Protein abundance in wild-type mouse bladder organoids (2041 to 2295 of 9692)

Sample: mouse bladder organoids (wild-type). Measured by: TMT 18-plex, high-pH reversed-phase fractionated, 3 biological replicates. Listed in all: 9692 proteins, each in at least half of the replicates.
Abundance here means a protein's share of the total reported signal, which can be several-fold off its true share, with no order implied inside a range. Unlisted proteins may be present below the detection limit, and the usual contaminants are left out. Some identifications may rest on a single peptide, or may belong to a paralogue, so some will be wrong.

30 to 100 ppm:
Abi1 (Abl interactor 1) [Q8CBW3]; Abr (Active breakpoint cluster region-related protein) [Q5SSL4]; Actr1b (Beta-centractin) [Q8R5C5]; Afg3l1 (Mitochondrial inner membrane m-AAA protease component AFG3L1) [Q920A7]; Akr1b10 (Aldo-keto reductase family 1, member B10 (aldose reductase)) [D3Z494]; Akt1 (RAC-alpha serine/threonine-protein kinase) [P31750]; Aldh16a1 (Aldehyde dehydrogenase family 16 member A1) [A0A1B0GSU0]; Aldh1a1 (Aldehyde dehydrogenase 1A1) [P24549]; Aldh6a1 (Methylmalonate-semialdehyde/malonate-semialdehyde dehydrogenase [acylating], mitochondrial) [Q9EQ20]; Aldh7a1 (Alpha-aminoadipic semialdehyde dehydrogenase) [Q9DBF1]; Ankrd50 (Ankyrin repeat domain 50) [F7BE84]; Ap1m2 (AP-1 complex subunit mu-2) [Q9WVP1]; Apc (Adenomatosis polyposis coli) [B2RUG9].
Appl1 (DCC-interacting protein 13-alpha) [Q8K3H0]; Arl6ip5 (PRA1 family protein 3) [Q8R5J9]; Atg2b (Autophagy-related protein 2 homolog B) [Q80XK6]; Atg7 (Ubiquitin-like modifier-activating enzyme ATG7) [Q9D906]; Bag1 (BAG family molecular chaperone regulator 1) [Q60739]; Baz1a (Bromodomain adjacent to zinc finger domain protein 1A) [G3UWZ0]; Bin1 (Bin1 protein) [Q6P1B9]; Brd2 (Bromodomain-containing protein 2) [Q7JJ13]; Camk1d (Calcium/calmodulin-dependent protein kinase type 1D) [Q8BW96]; Camsap1 (Calmodulin-regulated spectrin-associated protein 1) [A0A0A0MQE5]; Carm1 (Histone-arginine methyltransferase CARM1) [Q9WVG6]; Cav1 (Caveolin-1) [P49817]; Ccdc43 (Coiled-coil domain-containing protein 43) [Q9CR29].
Cd63 (Tetraspanin) [A0A1W2P8C6]; Cdk13 (Cyclin-dependent kinase 13) [Q69ZA1]; Cdkn1a (Cyclin-dependent kinase inhibitor 1) [P39689]; Cep350 (Centrosome-associated protein 350) [E9Q309]; Champ1 (Chromosome alignment-maintaining phosphoprotein 1) [Q8K327]; Chd2 (Chromodomain-helicase-DNA-binding protein 2) [E9PZM4]; Cmtr1 (Cap-specific mRNA (nucleoside-2'-O-)-methyltransferase 1) [Q9DBC3]; Cnot2 (CCR4-NOT transcription complex subunit 2) [Q8C5L3]; Coasy (Bifunctional coenzyme A synthase) [Q9DBL7]; Cog4 (Conserved oligomeric Golgi complex subunit 4) [Q8R1U1]; Cog5 (Conserved oligomeric Golgi complex subunit 5) [Q8C0L8]; Commd7 (COMM domain-containing protein 7) [Q8BG94]; Crkl (Crk-like protein) [P47941].
Crnkl1 (Crooked neck-like protein 1) [P63154]; Crocc (Rootletin) [Q8CJ40]; Crybg3 (Beta/gamma crystallin domain-containing protein 3) [A0A338P6N4]; Csnk2a1 (Casein kinase II subunit alpha) [Q60737]; Cstdc5 (Cystatin domain-containing 5) [Q497J0]; Daam1 (Disheveled-associated activator of morphogenesis 1) [Q8BPM0]; Dag1 (Dystroglycan 1) [Q62165]; Dcps (m7GpppX diphosphatase) [Q9DAR7]; Dctn3 (Dynactin subunit 3) [Q9Z0Y1]; Ddi2 (Protein DDI1 homolog 2) [A2ADY9]; Ddx41 (Probable ATP-dependent RNA helicase DDX41) [Q91VN6]; Dhx16 (RNA helicase) [G3X8X0]; Dhx36 (ATP-dependent DNA/RNA helicase DHX36) [Q8VHK9].
Dnaaf5 (Dynein axonemal assembly factor 5) [B9EJR8]; Dpm1 (Dolichol-phosphate mannosyltransferase subunit 1) [O70152]; Dtymk (Thymidylate kinase) [P97930]; Eif2ak2 (Interferon-induced, double-stranded RNA-activated protein kinase) [Q03963]; Eif2b1 (Translation initiation factor eIF2B subunit alpha) [Q99LC8]; Eif2b3 (Eukaryotic translation initiation factor 2B, subunit 3) [B1AUN2]; Elmo2 (Engulfment and cell motility protein 2) [Q8BHL5]; Elmo3 (Engulfment and cell motility protein 3) [Q8BYZ7]; Elp2 (Elongator complex protein 2) [Q91WG4]; Epb41l1 (Band 4.1-like protein 1) [A2AUK5]; Eps8l1 (Epidermal growth factor receptor kinase substrate 8-like protein 1) [E9Q4X5]; Etfdh (Electron transfer flavoprotein-ubiquinone oxidoreductase, mitochondrial) [Q921G7]; Fam98b (Protein FAM98B) [Q80VD1].
Fcho2 (F-BAR domain only protein 2) [Q3UQN2]; Fnbp1l (Formin-binding protein 1-like) [E9PUK3]; Fnta (Protein farnesyltransferase/geranylgeranyltransferase type-1 subunit alpha) [Q61239]; Frk (Tyrosine-protein kinase FRK) [Q922K9]; Ftl1 (Ferritin light chain 1) [P29391]; Fto (Alpha-ketoglutarate-dependent dioxygenase FTO) [Q8BGW1]; Fyco1 (FYVE and coiled-coil domain-containing protein 1) [Q8VDC1]; Gabpa (GA-binding protein alpha chain) [Q00422]; Galnt2 (Polypeptide N-acetylgalactosaminyltransferase 2) [Q6PB93]; Gipc2 (PDZ domain-containing protein GIPC2) [Q9Z2H7]; Gm27029 (Predicted gene, 27029) [A2A4P3]; Gmppb (Mannose-1-phosphate guanylyltransferase catalytic subunit beta) [Q8BTZ7]; Gnl1 (Guanine nucleotide-binding protein-like 1) [P36916].
Gnl3 (Guanine nucleotide-binding protein-like 3) [Q8CI11]; Gpatch8 (G patch domain-containing protein 8) [A2A6A1]; Grhl2 (Grainyhead-like protein 2 homolog) [Q8K5C0]; Gstz1 (Maleylacetoacetate isomerase) [Q9WVL0]; Gtf2e1 (General transcription factor IIE subunit 1) [Q9D0D5]; H1-0 (Histone H1.0) [P10922]; H1-2 (Histone H1.2) [P15864]; Hagh (Hydroxyacylglutathione hydrolase, mitochondrial) [Q99KB8]; Hccs (Holocytochrome c-type synthase) [P53702]; Hdhd2 (Haloacid dehalogenase-like hydrolase domain-containing protein 2) [Q3UGR5]; Hibch (3-hydroxyisobutyryl-CoA hydrolase, mitochondrial) [Q8QZS1]; Hint1 (Adenosine 5'-monophosphoramidase HINT1) [P70349]; Hmgcl (Hydroxymethylglutaryl-CoA lyase, mitochondrial) [P38060].
Hmgcr (3-hydroxy-3-methylglutaryl-coenzyme A reductase) [Q01237]; Hnrnph2 (Heterogeneous nuclear ribonucleoprotein H2) [P70333]; Il1rn (Interleukin-1) [Q3TBV5]; Ints4 (Integrator complex subunit 4) [Q8CIM8]; Ints9 (Integrator complex subunit 9) [Q8K114]; Ipo11 (Importin-11) [Q8K2V6]; Irak4 (Interleukin-1 receptor-associated kinase 4) [Q8R4K2]; Iscu (Iron-sulfur cluster assembly enzyme ISCU) [Q9D7P6]; Ist1 (IST1 homolog) [Q9CX00]; Itpa (Inosine triphosphate pyrophosphatase) [Q9D892]; Jpt1 (Jupiter microtubule associated homolog 1) [P97825]; Jpt2 (Jupiter microtubule associated homolog 2) [Q6PGH2]; Kif1c (Kinesin-like protein KIF1C) [O35071].
Kif21a (Kinesin-like protein KIF21A) [E9Q0J5]; Kif3b (Kinesin-like protein KIF3B) [Q61771]; Kras (GTPase KRas) [P32883]; Ldlrap1 (Low density lipoprotein receptor adapter protein 1) [Q8C142]; Lgmn (Legumain) [O89017]; Lmnb2 (Lamin-B2) [P21619]; Lrrc8a (Volume-regulated anion channel subunit LRRC8A) [Q80WG5]; Lsm14a (Protein LSM14 homolog A) [Q8K2F8]; Lsm8 (U6 snRNA-associated Sm-like protein LSm8) [Q6ZWM4]; Ltn1 (E3 ubiquitin-protein ligase listerin) [Q6A009]; Man2b1 (Lysosomal alpha-mannosidase) [O09159]; Man2c1 (Alpha-mannosidase 2C1) [Q91W89]; Map2k3 (Dual specificity mitogen-activated protein kinase kinase 3) [O09110].
Map3k4 (Mitogen-activated protein kinase kinase kinase 4) [O08648]; Map3k5 (Mitogen-activated protein kinase kinase kinase 5) [O35099]; Map7 (Ensconsin) [E9QMU3]; Mapkapk3 (MAP kinase-activated protein kinase 3) [Q3UMW7]; Mavs (Mitochondrial antiviral-signaling protein) [Q8VCF0]; Mbd2 (Methyl-CpG-binding domain protein 2) [Q9Z2E1]; Mepce (7SK snRNA methylphosphate capping enzyme) [Q8K3A9]; Mettl26 (Methyltransferase-like 26) [Q9DCS2]; Mogs (Mannosyl-oligosaccharide glucosidase) [Q80UM7]; Mospd2 (Motile sperm domain-containing protein 2) [B1AU74]; Mpst (3-mercaptopyruvate sulfurtransferase) [Q99J99]; Mrpl15 (Large ribosomal subunit protein uL15m) [Q9CPR5]; Mrps15 (Small ribosomal subunit protein uS15m) [Q9DC71].
Mrps26 (Small ribosomal subunit protein mS26) [Q80ZS3]; Mvd (Diphosphomevalonate decarboxylase) [Q99JF5]; Naglu (Alpha-N-acetylglucosaminidase) [O88325]; Ncbp1 (Nuclear cap-binding protein subunit 1) [Q3UYV9]; Ncstn (Nicastrin) [P57716]; Nde1 (Nuclear distribution protein nudE homolog 1) [Q9CZA6]; Ndufc2 (NADH dehydrogenase [ubiquinone] 1 subunit C2) [Q9CQ54]; Nedd8 (Ubiquitin-like protein NEDD8) [P29595]; Nif3l1 (NIF3-like protein 1) [Q9EQ80]; Nob1 (RNA-binding protein NOB1) [Q8BW10]; Noc2l (Nucleolar complex protein 2 homolog) [Q9WV70]; Nop58 (Nucleolar protein 58) [Q6DFW4]; Notch1 (Neurogenic locus notch homolog protein 1) [Q01705].
Nt5c (5'(3')-deoxyribonucleotidase, cytosolic type) [Q9JM14]; Nt5c3a (Cytosolic 5'-nucleotidase 3A) [Q9D020]; Nup160 (Nuclear pore complex protein Nup160) [Q9Z0W3]; Nup58 (Nucleoporin p58/p45) [Q8R332]; Nup88 (Nuclear pore complex protein Nup88) [Q8CEC0]; Osbpl11 (Oxysterol-binding protein) [G5E8A0]; Osbpl9 (Oxysterol-binding protein) [E9Q6C1]; Pak4 (Serine/threonine-protein kinase PAK 4) [Q8BTW9]; Pals1 (Protein PALS1) [Q9JLB2]; Pals2 (Protein PALS2) [Q9JLB0]; Pcf11 (Pre-mRNA cleavage complex 2 protein Pcf11) [G3X9Z4]; Pdap1 (28 kDa heat- and acid-stable phosphoprotein) [Q3UHX2]; Pfkm (ATP-dependent 6-phosphofructokinase, muscle type) [P47857].
Pgp (Glycerol-3-phosphate phosphatase) [Q8CHP8]; Pgrmc1 (Membrane-associated progesterone receptor component 1) [O55022]; Phactr4 (Phosphatase and actin regulator 4) [Q501J7]; Phf3 (PHD finger protein 3) [B2RQG2]; Phpt1 (14 kDa phosphohistidine phosphatase) [Q9DAK9]; Pik3c2a (Phosphatidylinositol 4-phosphate 3-kinase C2 domain-containing subunit alpha) [Q61194]; Pik3r4 (Phosphoinositide 3-kinase regulatory subunit 4) [Q8VD65]; Plcd1 (Phosphoinositide phospholipase C) [G5DDB7]; Polb (DNA polymerase beta) [Q8K409]; Poldip2 (Polymerase delta-interacting protein 2) [Q91VA6]; Polr2e (DNA-directed RNA polymerases I, II, and III subunit RPABC1) [Q80UW8]; Polr3a (DNA-directed RNA polymerase subunit) [B2RXC6]; Ppm1a (Protein phosphatase 1A) [P49443].
Ppp1r18 (Phostensin) [Q8BQ30]; Ppp4r1 (Serine/threonine-protein phosphatase 4 regulatory subunit 1) [E9PX53]; Prim1 (DNA primase small subunit) [P20664]; Prim2 (DNA primase large subunit) [P33610]; Prkcd (Protein kinase C delta type) [P28867]; Prpf31 (U4/U6 small nuclear ribonucleoprotein Prp31) [Q8CCF0]; Prpsap2 (Phosphoribosyl pyrophosphate synthase-associated protein 2) [Q8R574]; Psap (Prosaposin) [K3W4L3]; Psme3ip1 (PSME3-interacting protein) [Q91WE2]; Psmg1 (Proteasome assembly chaperone 1) [Q9JK23]; Pstpip2 (Proline-serine-threonine phosphatase-interacting protein 2) [Q99M15]; Ptpn12 (Tyrosine-protein phosphatase non-receptor type 12) [P35831]; Ptpn2 (Tyrosine-protein phosphatase non-receptor type 2) [Q06180].
Pus7 (Pseudouridylate synthase 7 homolog) [Q91VU7]; Rab3gap1 (Rab3 GTPase-activating protein catalytic subunit) [Q80UJ7]; Rad21 (Double-strand-break repair protein rad21 homolog) [Q61550]; Rbms2 (RNA-binding motif, single-stranded-interacting protein 2) [Q8VC70]; Rela (Transcription factor p65) [Q04207]; Relch (RAB11-binding protein RELCH) [E9QM90]; Rfc4 (Replication factor C subunit 4) [Q3UI84]; Rheb (GTP-binding protein Rheb) [Q921J2]; Rhog (Rho-related GTP-binding protein RhoG) [P84096]; Rnaseh2b (Ribonuclease H2 subunit B) [Q80ZV0]; Rps27a (Ubiquitin-ribosomal protein eS31 fusion protein) [P62983]; Rsl1d1 (Ribosomal L1 domain-containing protein 1) [Q8BVY0]; Safb (Scaffold attachment factor B1) [D3YXK2].
Sbf1 (Myotubularin-related protein 5) [Q6ZPE2]; Scaf1 (Splicing factor, arginine/serine-rich 19) [Q5U4C3]; Scpep1 (Retinoid-inducible serine carboxypeptidase) [Q920A5]; Sdc1 (Syndecan-1) [P18828]; Sec13 (Protein SEC13 homolog) [Q9D1M0]; Sec14l2 (SEC14-like protein 2) [Q99J08]; Sh2d4a (SH2 domain-containing protein 4A) [Q9D7V1]; Sh3bgrl (Adapter Sh3bgrl) [Q9JJU8]; Shoc2 (Leucine-rich repeat protein SHOC-2) [O88520]; Slc12a7 (Solute carrier family 12 member 7) [Q9WVL3]; Slc7a5 (Large neutral amino acids transporter small subunit 1) [Q9Z127]; Smarcd2 (SWI/SNF-related matrix-associated actin-dependent regulator of chromatin subfamily D member 2) [Q99JR8]; Snap23 (Synaptosomal-associated protein 23) [O09044].
Snrpd1 (Small nuclear ribonucleoprotein Sm D1) [P62315]; Snx27 (Sorting nexin-27) [Q3UHD6]; Sord (Sorbitol dehydrogenase) [Q64442]; Spg21 (Maspardin) [Q9CQC8]; Srpk1 (SRSF protein kinase 1) [O70551]; Stag2 (Cohesin subunit SA-2) [A2AFF6]; Stat6 (Signal transducer and transcription activator 6) [P52633]; Stau1 (Double-stranded RNA-binding protein Staufen homolog 1) [Q9DBE7]; Stra6 (Receptor for retinol uptake STRA6) [A0A0R4J115]; Strip1 (Striatin-interacting protein 1) [Q8C079]; Sun2 (SUN domain-containing protein 2) [Q8BJS4]; Taok3 (Serine/threonine-protein kinase TAO3) [Q8BYC6]; Tbc1d2 (TBC1 domain family member 2A) [B1AVH7].
Tdg (G/T mismatch-specific thymine DNA glycosylase) [P56581]; Tdrd3 (Tudor domain-containing protein 3) [Q91W18]; Tfip11 (Tuftelin-interacting protein 11) [Q9ERA6]; Thada (tRNA (32-2'-O)-methyltransferase regulator THADA) [A8C756]; Thumpd3 (tRNA (guanine(6)-N(2))-methyltransferase THUMP3) [P97770]; Thyn1 (Thymocyte nuclear protein 1) [Q91YJ3]; Tmem87a (Transmembrane protein 87A) [Q8BXN9]; Tomm34 (Mitochondrial import receptor subunit TOM34) [Q9CYG7]; Trip13 (Pachytene checkpoint protein 2 homolog) [Q3UA06]; Trmt2a (tRNA (uracil-5-)-methyltransferase homolog A) [Q8BNV1]; Trmt5 (tRNA (guanine(37)-N(1))-methyltransferase) [Q9D0C4]; Tsfm (Elongation factor Ts, mitochondrial) [Q9CZR8]; Tsg101 (Tumor susceptibility gene 101 protein) [Q61187].
Tsnax (Translin-associated protein X) [Q9QZE7]; Ttc1 (Tetratricopeptide repeat protein 1) [Q91Z38]; Ttc39b (Tetratricopeptide repeat protein 39B) [Q8BYY4]; Ttc9 (Tetratricopeptide repeat protein 9A) [Q3V038]; Tubg1 (Tubulin gamma-1 chain) [P83887]; Tubgcp2 (Gamma-tubulin complex component) [A0A1B0GR08]; Ube2c (Ubiquitin-conjugating enzyme E2 C) [Q9D1C1]; Ubxn4 (UBX domain-containing protein 4) [Q8VCH8]; Ufm1 (Ubiquitin-fold modifier 1) [P61961]; Urah (5-hydroxyisourate hydrolase) [Q9CRB3]; Usp19 (Ubiquitin carboxyl-terminal hydrolase 19) [A0A0A6YWX1]; Vac14 (Protein VAC14 homolog) [Q80WQ2]; Vps33b (Vacuolar protein sorting-associated protein 33B) [P59016].
Vwa8 (von Willebrand factor A domain-containing protein 8) [Q8CC88]; Wdr48 (WD repeat-containing protein 48) [Q8BH57]; Wdr5 (WD repeat-containing protein 5) [P61965]; Wdr82 (WD repeat-containing protein 82) [Q8BFQ4]; Xpot (Exportin-T) [A0A1W2P7Q6]; Yars2 (Tyrosine--tRNA ligase, mitochondrial) [Q8BYL4]; Zc3h11a (Zinc finger CCCH domain-containing protein 11A) [Q6NZF1]; Zfr (Zinc finger RNA-binding protein) [O88532].